# Serine-arginine repetitive matrix 2/3/4, isoform F (Srrm234), Drosophila melanogaster [A8JNI2]

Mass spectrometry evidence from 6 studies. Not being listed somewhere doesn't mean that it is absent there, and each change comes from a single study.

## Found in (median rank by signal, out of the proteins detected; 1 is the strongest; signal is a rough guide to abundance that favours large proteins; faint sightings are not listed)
larva  rank 2900 of 5100 (2 studies, 2500 to 3300)
prepupa  rank 3400 of 6900 (1 study)
testis  rank 3100 of 5700 (1 study)

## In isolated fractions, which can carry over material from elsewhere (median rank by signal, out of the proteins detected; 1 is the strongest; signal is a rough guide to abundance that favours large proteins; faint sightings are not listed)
L2-4 cells, final pellet  rank 550 of 3300 (1 study)
embryo, nucleus  rank 640 of 3600 (1 study)

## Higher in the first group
whole third instar Drosophila melanogaster larvae | POLγ exonuclease-deficient mtDNA mutator vs tamas wild-type control | 2x (n=4)

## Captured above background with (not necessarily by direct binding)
oligo-dT polyA+ RNA pull-downs from Drosophila S2 cells | UV crosslinked vs non-crosslinked | 5.9x (n=3)
oligo-dT polyA+ RNA pull-downs from Drosophila S2 cells | formaldehyde crosslinked vs non-crosslinked | 21x (n=3)